**Felis catus POR (NADPH--cytochrome P450 reductase)**

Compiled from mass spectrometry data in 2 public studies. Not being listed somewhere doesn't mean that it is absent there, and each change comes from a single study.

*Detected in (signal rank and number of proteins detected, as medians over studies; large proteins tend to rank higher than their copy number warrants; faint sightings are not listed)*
oocytes — #940 of 3200 (1 study)
renal cortex — #980 of 2600 (1 study)
renal medulla — #1500 of 2400 (1 study)